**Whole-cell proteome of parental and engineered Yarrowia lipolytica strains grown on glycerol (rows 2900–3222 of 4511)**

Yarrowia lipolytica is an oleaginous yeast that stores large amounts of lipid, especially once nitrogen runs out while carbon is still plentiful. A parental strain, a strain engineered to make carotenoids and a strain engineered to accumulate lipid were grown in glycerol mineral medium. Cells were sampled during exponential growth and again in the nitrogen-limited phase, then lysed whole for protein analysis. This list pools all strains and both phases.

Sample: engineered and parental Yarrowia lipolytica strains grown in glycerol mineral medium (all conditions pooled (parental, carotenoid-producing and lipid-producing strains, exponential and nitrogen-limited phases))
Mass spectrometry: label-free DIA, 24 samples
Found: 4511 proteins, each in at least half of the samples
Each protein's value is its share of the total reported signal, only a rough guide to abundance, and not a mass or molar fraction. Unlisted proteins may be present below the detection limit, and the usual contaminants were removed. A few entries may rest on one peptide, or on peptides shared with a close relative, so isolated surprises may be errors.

2900. B0I71DRAFT_127012 Uncharacterized protein	28 ppm
2901. B0I71DRAFT_102640 Transcription factor S-II, central domain-domain-containing protein	28 ppm, seen in 23 of 24
2902. B0I71DRAFT_137152 Pre-rRNA-processing protein TSR2-domain-containing protein	28 ppm
2903. SRB4	28 ppm
2904. B0I71DRAFT_130237 Homeodomain-like protein	28 ppm
2905. B0I71DRAFT_134094 FAS1 domain-containing protein	28 ppm
2906. B0I71DRAFT_157086 Glycosyltransferase family 20-domain-containing protein	28 ppm
2907. B0I71DRAFT_126738 CTLH/CRA C-terminal to lish motif domain-domain-containing protein	28 ppm
2908. B0I71DRAFT_126179 Nitrogen permease regulator 2	28 ppm
2909. B0I71DRAFT_130731 Ssy5 protein	28 ppm
2910. B0I71DRAFT_126628 tRNA-dihydrouridine(16/17) synthase [NAD(P)(+)]	28 ppm, seen in 15 of 24
2911. B0I71DRAFT_136860 RNA polymerase II subunit A C-terminal domain phosphatase	28 ppm
2912. B0I71DRAFT_137348 J domain-containing protein	28 ppm, seen in 21 of 24
2913. B0I71DRAFT_147865 tRNA-guanine(15) transglycosylase-like protein	28 ppm, seen in 23 of 24
2914. B0I71DRAFT_135713 WD40-repeat-containing domain protein	27 ppm
2915. B0I71DRAFT_92792 ER membrane protein complex subunit 3	27 ppm, seen in 22 of 24
2916. B0I71DRAFT_129159 P-loop containing nucleoside triphosphate hydrolase protein	27 ppm
2917. ALK2	27 ppm
2918. B0I71DRAFT_136841 Gaa1-like protein	27 ppm
2919. B0I71DRAFT_157553 RBR-type E3 ubiquitin transferase	27 ppm
2920. B0I71DRAFT_126731 CHY-type domain-containing protein	27 ppm
2921. B0I71DRAFT_134583 BCS1 N terminal-domain-containing protein	27 ppm, seen in 18 of 24
2922. B0I71DRAFT_16513 N-acetylgalactosaminide beta-1,3-galactosyltransferase	27 ppm
2923. YALI1_B03761g OPT oligopeptide transporter protein-domain-containing protein	27 ppm, seen in 12 of 24
2924. B0I71DRAFT_46624 BTB domain-containing protein	27 ppm
2925. B0I71DRAFT_129326 Terpene cyclase/mutase family member	27 ppm
2926. B0I71DRAFT_135255 Kinase-like domain-containing protein	27 ppm
2927. B0I71DRAFT_126546 C3H1-type domain-containing protein	27 ppm, seen in 23 of 24
2928. B0I71DRAFT_135595 Myb-like domain-containing protein	27 ppm
2929. B0I71DRAFT_116560 Inactive metallocarboxypeptidase ECM14	27 ppm
2930. YALI0_F08591g YALI0F08591p	27 ppm
2931. B0I71DRAFT_16626 Fe2OG dioxygenase domain-containing protein	27 ppm, seen in 22 of 24
2932. B0I71DRAFT_145970 GCS light chain	27 ppm, seen in 20 of 24
2933. RMT2	27 ppm, seen in 20 of 24
2934. B0I71DRAFT_97251 Histone-lysine N-methyltransferase ASH1L	27 ppm
2935. B0I71DRAFT_126772 Uncharacterized protein	27 ppm
2936. YALI0_F06061g YALI0F06061p	27 ppm, seen in 14 of 24
2937. B0I71DRAFT_133451 MBOAT, membrane-bound O-acyltransferase family-domain-containing protein	27 ppm
2938. B0I71DRAFT_129922 Aspartate kinase	27 ppm
2939. ROT1	27 ppm
2940. YALI1_D33696g Serine/threonine-protein kinase ATG1	27 ppm
2941. PEX3	27 ppm
2942. B0I71DRAFT_176701 Probable vacuolar protein sorting-associated protein 16 homolog	27 ppm
2943. B0I71DRAFT_132083 Uncharacterized protein	27 ppm
2944. YALI0_C23540g YALI0C23540p	27 ppm
2945. BNA7	27 ppm, seen in 23 of 24
2946. B0I71DRAFT_129866 RRM domain-containing protein	27 ppm
2947. B0I71DRAFT_131324 GPN-loop GTPase 2	27 ppm
2948. COQ3	27 ppm
2949. B0I71DRAFT_129920 DUF726-domain-containing protein	27 ppm
2950. CLA4	27 ppm
2951. B0I71DRAFT_129829 Amino acid permease-domain-containing protein	27 ppm
2952. B0I71DRAFT_22165 Chloride channel protein	27 ppm, seen in 16 of 24
2953. B0I71DRAFT_131982 Exocyst complex component Sec6-domain-containing protein	27 ppm
2954. PRP28	27 ppm
2955. B0I71DRAFT_134736 Squalene monooxygenase	27 ppm
2956. B0I71DRAFT_42758 Uncharacterized protein	27 ppm
2957. B0I71DRAFT_129093 CobW/HypB/UreG, nucleotide-binding domain-domain-containing protein	27 ppm
2958. B0I71DRAFT_100277 TIP41-like family-domain-containing protein	27 ppm
2959. B0I71DRAFT_166540 Protein IVY1	27 ppm
2960. B0I71DRAFT_135371 non-specific serine/threonine protein kinase	27 ppm, seen in 23 of 24
2961. B0I71DRAFT_93087 AAA domain-domain-containing protein	27 ppm
2962. B0I71DRAFT_127647 Transcription initiation factor IIA subunit 2	27 ppm
2963. B0I71DRAFT_132430 Peptide chain release factor 1, mitochondrial	27 ppm
2964. B0I71DRAFT_131161 C2H2-type domain-containing protein	27 ppm
2965. B0I71DRAFT_130734 Uncharacterized protein	27 ppm, seen in 21 of 24
2966. YALI1_A22192g C2H2-type domain-containing protein	27 ppm
2967. B0I71DRAFT_136881 NUC185 domain-domain-containing protein	27 ppm, seen in 22 of 24
2968. TFB3	26 ppm
2969. B0I71DRAFT_133806 Adenylate cyclase	26 ppm
2970. YALI1_E31805g Uncharacterized protein	26 ppm
2971. B0I71DRAFT_133643 Transcriptional repressor TCF25-domain-containing protein	26 ppm
2972. B0I71DRAFT_131608 GATA-type domain-containing protein	26 ppm, seen in 17 of 24
2973. B0I71DRAFT_135342 BTB domain-containing protein	26 ppm, seen in 23 of 24
2974. UTP25	26 ppm
2975. B0I71DRAFT_172831 DMAP1-binding domain-containing protein	26 ppm
2976. B0I71DRAFT_135265 Uncharacterized protein	26 ppm
2977. B0I71DRAFT_136029 Major facilitator superfamily domain-containing protein	26 ppm
2978. TSR3	26 ppm, seen in 23 of 24
2979. B0I71DRAFT_135514 DUF1279 domain-containing protein	26 ppm
2980. B0I71DRAFT_37168 CAP domain-containing protein	26 ppm, seen in 21 of 24
2981. B0I71DRAFT_35522 RRM domain-containing protein	26 ppm, seen in 20 of 24
2982. B0I71DRAFT_131605 Hpc2-related domain-containing protein	26 ppm, seen in 23 of 24
2983. B0I71DRAFT_131036 Signal transduction histidine kinase	26 ppm
2984. YALI1_A09422g F-box domain-containing protein	26 ppm, seen in 23 of 24
2985. B0I71DRAFT_132040 ER transporter 6TM N-terminal domain-containing protein	26 ppm
2986. CEF1	26 ppm
2987. B0I71DRAFT_130903 ADP-ribosylation factor GTPase-activating protein	26 ppm
2988. B0I71DRAFT_135636 Uncharacterized protein	26 ppm, seen in 23 of 24
2989. B0I71DRAFT_93971 LMBR1-like membrane protein-domain-containing protein	26 ppm, seen in 21 of 24
2990. B0I71DRAFT_176476 Splicing factor, Prp19-binding domain-domain-containing protein	26 ppm
2991. YALI0_B11968g RNA helicase	26 ppm
2992. B0I71DRAFT_29845 Cytidyltransferase-like domain-containing protein	26 ppm
2993. B0I71DRAFT_131327 Tubulin-specific chaperone A	26 ppm
2994. B0I71DRAFT_134202 Peptidase M20 dimerisation domain-containing protein	26 ppm
2995. YALI0_E02200g YALI0E02200p	26 ppm, seen in 21 of 24
2996. B0I71DRAFT_128756 V-type proton ATPase proteolipid subunit	26 ppm, seen in 12 of 24
2997. B0I71DRAFT_12632 RNA polymerase II subunit B1 CTD phosphatase RPAP2 homolog	26 ppm
2998. B0I71DRAFT_94380 GPI ethanolamine phosphate transferase 3	26 ppm
2999. B0I71DRAFT_130963 Mitochondrial import inner membrane translocase subunit	26 ppm
3000. B0I71DRAFT_96746 Peroxisomal membrane protein PEX13	26 ppm
3001. B0I71DRAFT_138759 Ran-binding protein 9	26 ppm
3002. B0I71DRAFT_128722 General substrate transporter	26 ppm, seen in 23 of 24
3003. B0I71DRAFT_127703 Cysteine-rich transmembrane domain-containing protein	26 ppm, seen in 12 of 24
3004. B0I71DRAFT_142350 Luciferase-like domain-containing protein	26 ppm, seen in 19 of 24
3005. B0I71DRAFT_129774 ribonucleoside-diphosphate reductase	26 ppm
3006. B0I71DRAFT_1901 Ribosome 60S biogenesis N-terminal-domain-containing protein	26 ppm
3007. B0I71DRAFT_28440 Pre-mRNA processing factor 3-domain-containing protein	26 ppm
3008. B0I71DRAFT_127099 Mitochondrial inner membrane protease subunit 2	26 ppm, seen in 17 of 24
3009. B0I71DRAFT_131672 WD40-repeat-containing domain protein	26 ppm, seen in 19 of 24
3010. B0I71DRAFT_134160 2Fe-2S ferredoxin-type domain-containing protein	26 ppm, seen in 23 of 24
3011. ARP6	26 ppm
3012. YALI0_D25102g YALI0D25102p	26 ppm
3013. B0I71DRAFT_91645 Geranylgeranyl transferase type-2 subunit alpha	26 ppm
3014. YALI1_E24078g Uncharacterized protein	26 ppm
3015. TVP23	25 ppm, seen in 19 of 24
3016. B0I71DRAFT_136562 Inhibitor I9 domain-containing protein	25 ppm
3017. B0I71DRAFT_156847 Uncharacterized protein	25 ppm
3018. B0I71DRAFT_131663 Histone-fold-containing protein	25 ppm
3019. B0I71DRAFT_140303 Thymidylate kinase	25 ppm, seen in 22 of 24
3020. B0I71DRAFT_126722 tRNA/rRNA methyltransferase SpoU type domain-containing protein	25 ppm
3021. B0I71DRAFT_127639 Uncharacterized protein	25 ppm, seen in 23 of 24
3022. YALI1_E38859g Glycerophosphodiester phosphodiesterase GDE1	25 ppm
3023. B0I71DRAFT_92544 Exocyst complex component Sec3-domain-containing protein	25 ppm
3024. B0I71DRAFT_17074 N-acetyltransferase domain-containing protein	25 ppm, seen in 21 of 24
3025. YALI0_D23969g DNA topoisomerase 2	25 ppm, seen in 22 of 24
3026. B0I71DRAFT_159404 non-specific serine/threonine protein kinase	25 ppm
3027. DPH1	25 ppm
3028. YALI0_F27951g YALI0F27951p	25 ppm
3029. B0I71DRAFT_127315 Ureidoglycolate lyase	25 ppm
3030. B0I71DRAFT_128212 Phosphatidic acid phosphatase type 2/haloperoxidase domain-containing protein	25 ppm
3031. RTT106	25 ppm
3032. CEG1	25 ppm
3033. B0I71DRAFT_133093 Phosphatidylinositol-glycan biosynthesis class S protein	25 ppm
3034. B0I71DRAFT_127804 Proteasome assembly chaperone 2	25 ppm
3035. B0I71DRAFT_132790 Putative zinc finger motif, C2HC5-type-domain-containing protein	25 ppm
3036. B0I71DRAFT_127972 UDP-glucuronate decarboxylase	25 ppm
3037. B0I71DRAFT_135533 Transcription initiation factor TFIID 23-30kDa subunit-domain-containing protein	25 ppm
3038. B0I71DRAFT_135246 Mur ligase	25 ppm, seen in 23 of 24
3039. B0I71DRAFT_127511 Zn(2)-C6 fungal-type domain-containing protein	25 ppm
3040. YALI1_A16509g THO complex subunit 2	25 ppm
3041. YALI0_D11627g DNA-directed RNA polymerase subunit	25 ppm
3042. RSE1	25 ppm
3043. B0I71DRAFT_131526 Proteasome assembly chaperone 3	25 ppm, seen in 21 of 24
3044. PNG1	25 ppm
3045. B0I71DRAFT_27452 Pyridoxal phosphate-dependent transferase	25 ppm
3046. B0I71DRAFT_135917 25S rRNA (uridine-N(3))-methyltransferase BMT5-like domain-containing protein	25 ppm
3047. LAS21	25 ppm
3048. B0I71DRAFT_161233 SNF2 family N-terminal domain-domain-containing protein	25 ppm
3049. MED4	25 ppm
3050. B0I71DRAFT_126958 DNA-binding protein	25 ppm
3051. KEX1	25 ppm
3052. B0I71DRAFT_133130 ubiquitinyl hydrolase 1	25 ppm
3053. B0I71DRAFT_127892 Serine/threonine-protein phosphatase	25 ppm
3054. B0I71DRAFT_134859 S-adenosyl-L-methionine-dependent tRNA 4-demethylwyosine synthase	25 ppm, seen in 23 of 24
3055. B0I71DRAFT_128991 NADH:flavin oxidoreductase/NADH oxidase N-terminal domain-containing protein	25 ppm
3056. B0I71DRAFT_28369 DUF155 domain-containing protein	25 ppm, seen in 23 of 24
3057. YALI0_E28809g YALI0E28809p	25 ppm
3058. CWC26	25 ppm
3059. B0I71DRAFT_130674 Transcription factor IIIC subunit delta N-term-domain-containing protein	25 ppm
3060. B0I71DRAFT_130716 SNF2 family N-terminal domain-domain-containing protein	25 ppm, seen in 23 of 24
3061. YNG2	25 ppm
3062. CWC22	25 ppm
3063. B0I71DRAFT_129562 Cation-transporting ATPase	24 ppm
3064. B0I71DRAFT_129090 Phosphatidyl-N-methylethanolamine N-methyltransferase	24 ppm, seen in 20 of 24
3065. YALI0F11957g Succinate dehydrogenase assembly factor 2, mitochondrial	24 ppm, seen in 21 of 24
3066. YALI1_C17932g tRNA pseudouridine synthase 1	24 ppm, seen in 12 of 24
3067. YALI0_B18172g YALI0B18172p	24 ppm
3068. B0I71DRAFT_113495 COX assembly mitochondrial protein	24 ppm, seen in 21 of 24
3069. YALI1_D35356g Uncharacterized protein	24 ppm
3070. B0I71DRAFT_135784 Ubiquitin-related domain-containing protein	24 ppm
3071. B0I71DRAFT_126432 Nucleotide-diphospho-sugar transferase	24 ppm, seen in 22 of 24
3072. B0I71DRAFT_165772 SANT domain-containing protein	24 ppm
3073. B0I71DRAFT_127586 Snf7-domain-containing protein	24 ppm
3074. B0I71DRAFT_128343 RXT2-like protein	24 ppm
3075. B0I71DRAFT_127769 Uncharacterized protein	24 ppm, seen in 17 of 24
3076. B0I71DRAFT_132454 Transcription initiation factor IID, 31kD subunit-domain-containing protein	24 ppm
3077. B0I71DRAFT_131942 Uncharacterized protein	24 ppm
3078. B0I71DRAFT_44666 Mannan endo-1,6-alpha-mannosidase	24 ppm, seen in 23 of 24
3079. B0I71DRAFT_130626 Chromosome segregation protein Csm1/Pcs1-domain-containing protein	24 ppm
3080. B0I71DRAFT_134250 Mitochondrial carrier domain-containing protein	24 ppm, seen in 12 of 24
3081. B0I71DRAFT_128067 Concanavalin A-like lectin/glucanase domain-containing protein	24 ppm
3082. B0I71DRAFT_130721 Phosphomethylpyrimidine kinase-domain-containing protein	24 ppm
3083. B0I71DRAFT_129139 B30.2/SPRY domain-containing protein	24 ppm
3084. YALI0_B03014g YALI0B03014p	24 ppm
3085. B0I71DRAFT_128857 Uncharacterized protein	24 ppm
3086. B0I71DRAFT_135348 Double-strand break repair protein	24 ppm, seen in 23 of 24
3087. B0I71DRAFT_127126 DNA primase	24 ppm, seen in 18 of 24
3088. B0I71DRAFT_126827 NADP-dependent oxidoreductase domain-containing protein	24 ppm, seen in 20 of 24
3089. B0I71DRAFT_176968 Ubiquitin-conjugating enzyme E2 6	24 ppm
3090. B0I71DRAFT_129886 Essential protein Yae1 N-terminal domain-containing protein	24 ppm, seen in 23 of 24
3091. B0I71DRAFT_129344 DNA replication licensing factor MCM2	24 ppm
3092. B0I71DRAFT_132440 NO signaling/Golgi transport ligand-binding domain-containing protein	24 ppm
3093. B0I71DRAFT_136348 Iron permease FTR1/Fip1/EfeU	24 ppm
3094. B0I71DRAFT_25395 Mitochondrial import receptor subunit TOM7	24 ppm, seen in 22 of 24
3095. B0I71DRAFT_126356 Alpha/Beta hydrolase protein	24 ppm, seen in 19 of 24
3096. B0I71DRAFT_128985 CBS domain-containing protein	24 ppm, seen in 22 of 24
3097. YALI0_D09207g YALI0D09207p	24 ppm
3098. B0I71DRAFT_111771 Chromatin associated protein KTI12	24 ppm
3099. B0I71DRAFT_43360 Enoyl reductase (ER) domain-containing protein	24 ppm
3100. B0I71DRAFT_128947 THIF-type NAD/FAD binding fold domain-containing protein	24 ppm
3101. B0I71DRAFT_35028 RRM domain-containing protein	24 ppm
3102. B0I71DRAFT_135309 Nucleolar complex-associated protein 3	24 ppm
3103. B0I71DRAFT_128863 Uncharacterized protein	24 ppm
3104. B0I71DRAFT_136818 Pentatricopeptide repeat-containing protein	24 ppm, seen in 22 of 24
3105. PHO2	24 ppm, seen in 19 of 24
3106. B0I71DRAFT_41573 SNF2 family N-terminal domain-domain-containing protein	23 ppm
3107. B0I71DRAFT_112980 Transmembrane amino acid transporter protein-domain-containing protein	23 ppm, seen in 12 of 24
3108. B0I71DRAFT_161138 Uncharacterized protein	23 ppm, seen in 21 of 24
3109. B0I71DRAFT_23981 Uncharacterized protein	23 ppm
3110. B0I71DRAFT_127030 CBM21 domain-containing protein	23 ppm
3111. DPH2	23 ppm, seen in 23 of 24
3112. B0I71DRAFT_127898 Uridine kinase	23 ppm
3113. B0I71DRAFT_133783 DNA polymerase delta subunit 3	23 ppm
3114. B0I71DRAFT_131437 B-related factor 1	23 ppm
3115. YALI0_E02222g YALI0E02222p	23 ppm
3116. B0I71DRAFT_133234 asparagine--tRNA ligase	23 ppm
3117. YALI0_D00627g YALI0D00627p	23 ppm, seen in 22 of 24
3118. GTF1	23 ppm, seen in 19 of 24
3119. B0I71DRAFT_3806 Sulfate transporter family-domain-containing protein	23 ppm, seen in 14 of 24
3120. B0I71DRAFT_133450 Uncharacterized protein	23 ppm, seen in 21 of 24
3121. B0I71DRAFT_136790 Phosphotyrosine protein phosphatase I superfamily	23 ppm
3122. B0I71DRAFT_129187 ABC transporter transmembrane region 2-domain-containing protein	23 ppm
3123. B0I71DRAFT_101042 Exocyst complex component Sec10-like protein	23 ppm
3124. B0I71DRAFT_152743 Carbon-nitrogen hydrolase	23 ppm
3125. KU70	23 ppm
3126. B0I71DRAFT_129184 L-2-hydroxyglutarate dehydrogenase, mitochondrial	23 ppm
3127. B0I71DRAFT_136773 ditrans,polycis-polyprenyl diphosphate synthase [(2E,6E)-farnesyldiphosphate specific]	23 ppm
3128. B0I71DRAFT_127775 Delta 8-(E)-sphingolipid desaturase	23 ppm
3129. B0I71DRAFT_129421 ribonuclease H	23 ppm, seen in 13 of 24
3130. B0I71DRAFT_127642 SHQ1 protein-domain-containing protein	23 ppm
3131. B0I71DRAFT_136082 PH domain-containing protein	23 ppm, seen in 23 of 24
3132. B0I71DRAFT_126968 WD40-repeat-containing domain protein	23 ppm
3133. B0I71DRAFT_22786 Dynamitin-domain-containing protein	23 ppm
3134. B0I71DRAFT_165953 Nucleoporin NUP188	23 ppm
3135. RGR1	23 ppm
3136. B0I71DRAFT_134143 Conserved oligomeric Golgi complex subunit 8	23 ppm
3137. B0I71DRAFT_133747 Uncharacterized protein	23 ppm
3138. B0I71DRAFT_21956 HAD-like domain-containing protein	23 ppm, seen in 20 of 24
3139. B0I71DRAFT_134671 Uncharacterized protein	23 ppm, seen in 20 of 24
3140. B0I71DRAFT_134521 BZIP domain-containing protein	23 ppm
3141. YALI0_F08811g YALI0F08811p	23 ppm
3142. B0I71DRAFT_18645 rRNA methyltransferase 1, mitochondrial	23 ppm, seen in 23 of 24
3143. YALI0_E33187g YALI0E33187p	23 ppm
3144. B0I71DRAFT_131428 Uncharacterized protein	23 ppm
3145. B0I71DRAFT_173913 Aldehyde dehydrogenase domain-containing protein	23 ppm, seen in 20 of 24
3146. YALI0_E05093g YALI0E05093p	23 ppm
3147. B0I71DRAFT_128701 1-phosphatidylinositol-4-phosphate 5-kinase	23 ppm
3148. B0I71DRAFT_130169 Uncharacterized protein	23 ppm
3149. B0I71DRAFT_101088 P-loop containing nucleoside triphosphate hydrolase protein	23 ppm
3150. B0I71DRAFT_103542 chitin synthase	23 ppm
3151. B0I71DRAFT_133366 PHD-type domain-containing protein	23 ppm
3152. B0I71DRAFT_127627 Uncharacterized protein	22 ppm
3153. YALI1_F34095g Uncharacterized protein	22 ppm
3154. B0I71DRAFT_133143 non-specific serine/threonine protein kinase	22 ppm
3155. YALI0_C24189g YALI0C24189p	22 ppm
3156. B0I71DRAFT_129108 Armadillo-type protein	22 ppm
3157. B0I71DRAFT_134817 Metallo-dependent phosphatase-like protein	22 ppm, seen in 23 of 24
3158. YALI1_E11630g Threonylcarbamoyl-AMP synthase	22 ppm
3159. B0I71DRAFT_127122 RNA helicase	22 ppm, seen in 23 of 24
3160. B0I71DRAFT_135028 TAP42-like protein	22 ppm
3161. YALI0_D18700g YALI0D18700p	22 ppm
3162. YOS9	22 ppm
3163. B0I71DRAFT_158429 RING-type E3 ubiquitin transferase	22 ppm, seen in 20 of 24
3164. B0I71DRAFT_130682 Armadillo-type protein	22 ppm
3165. B0I71DRAFT_133287 A1 cistron-splicing factor	22 ppm
3166. B0I71DRAFT_126683 eRF1/Pelota-like N-terminal domain-containing protein	22 ppm
3167. B0I71DRAFT_135430 DNA-directed RNA polymerase subunit	22 ppm, seen in 15 of 24
3168. YALI1_B12874g Uncharacterized protein	22 ppm, seen in 14 of 24
3169. YALI0_C21318g YALI0C21318p	22 ppm
3170. B0I71DRAFT_136735 RNA polymerase II elongation factor ELL-domain-containing protein	22 ppm
3171. CNB1	22 ppm
3172. B0I71DRAFT_126112 SH3 domain-containing protein	22 ppm
3173. GUF1	22 ppm, seen in 21 of 24
3174. B0I71DRAFT_126421 G domain-containing protein	22 ppm
3175. B0I71DRAFT_136388 Uncharacterized protein	22 ppm
3176. B0I71DRAFT_127464 Uncharacterized protein	22 ppm
3177. B0I71DRAFT_135532 Major facilitator superfamily domain-containing protein	22 ppm
3178. B0I71DRAFT_131165 Uncharacterized protein	22 ppm
3179. B0I71DRAFT_135300 WD40-repeat-containing domain protein	22 ppm
3180. CMC4	22 ppm, seen in 22 of 24
3181. B0I71DRAFT_128990 Protein phosphatase	22 ppm
3182. CSN12	22 ppm
3183. YALI0_A18271g YALI0A18271p	22 ppm, seen in 17 of 24
3184. B0I71DRAFT_3566 Uncharacterized protein	22 ppm
3185. B0I71DRAFT_131784 Large ribosomal subunit protein uL5m	22 ppm, seen in 23 of 24
3186. B0I71DRAFT_98468 P-loop containing nucleoside triphosphate hydrolase protein	22 ppm, seen in 17 of 24
3187. B0I71DRAFT_134480 Sterol-sensing domain of SREBP cleavage-activation-domain-containing protein	22 ppm, seen in 21 of 24
3188. B0I71DRAFT_132525 Uncharacterized protein	22 ppm
3189. B0I71DRAFT_130828 Protein phosphatase	22 ppm, seen in 21 of 24
3190. B0I71DRAFT_99547 HECT-type E3 ubiquitin transferase	22 ppm, seen in 23 of 24
3191. YALI0_C09570g YALI0C09570p	22 ppm
3192. B0I71DRAFT_131194 K Homology domain-containing protein	22 ppm, seen in 21 of 24
3193. B0I71DRAFT_126295 Sec1-like protein	22 ppm
3194. B0I71DRAFT_20655 Hamartin protein-domain-containing protein	22 ppm
3195. YALI0_B02376g 1-phosphatidylinositol 4-kinase	22 ppm
3196. B0I71DRAFT_132665 PCI domain-containing protein	22 ppm, seen in 21 of 24
3197. B0I71DRAFT_130860 F-box domain-containing protein	22 ppm, seen in 22 of 24
3198. B0I71DRAFT_127133 Vacuolar sorting protein 39 domain 2-domain-containing protein	22 ppm
3199. B0I71DRAFT_136634 threonine--tRNA ligase	22 ppm, seen in 21 of 24
3200. B0I71DRAFT_136260 Carbon-nitrogen hydrolase	22 ppm
3201. YALI0_D24563g YALI0D24563p	22 ppm
3202. B0I71DRAFT_132747 J domain-containing protein	21 ppm
3203. CET1	21 ppm
3204. B0I71DRAFT_152087 DNA/RNA-binding protein Alba-like domain-containing protein	21 ppm, seen in 20 of 24
3205. B0I71DRAFT_130567 Zinc finger CHCC-type domain-containing protein	21 ppm, seen in 22 of 24
3206. B0I71DRAFT_21010 Transcription factor SWI6	21 ppm
3207. B0I71DRAFT_136358 Zn(2)-C6 fungal-type domain-containing protein	21 ppm
3208. HIR3	21 ppm
3209. B0I71DRAFT_134590 SWR1-complex protein 3	21 ppm
3210. B0I71DRAFT_79445 Mitochondrial resolvase Ydc2	21 ppm
3211. B0I71DRAFT_133537 ATP-NAD kinase-like domain-containing protein	21 ppm
3212. YALI1_B13915g DASH complex subunit ASK1	21 ppm
3213. B0I71DRAFT_128191 Cytochrome c oxidase subunit	21 ppm, seen in 23 of 24
3214. B0I71DRAFT_132198 Eukaryotic integral membrane protein-domain-containing protein	21 ppm
3215. B0I71DRAFT_136523 Uncharacterized protein	21 ppm
3216. B0I71DRAFT_130055 Mannosyltransferase	21 ppm
3217. B0I71DRAFT_129650 Alpha/Beta hydrolase protein	21 ppm
3218. B0I71DRAFT_134618 Lysyl-tRNA synthetase	21 ppm
3219. B0I71DRAFT_127270 Sac2 family-domain-containing protein	21 ppm
3220. B0I71DRAFT_132047 COP9 signalosome complex subunit 7	21 ppm, seen in 22 of 24
3221. B0I71DRAFT_127335 Longin-like domain-containing protein	21 ppm, seen in 20 of 24
3222. B0I71DRAFT_133172 MAP kinase kinase kinase	21 ppm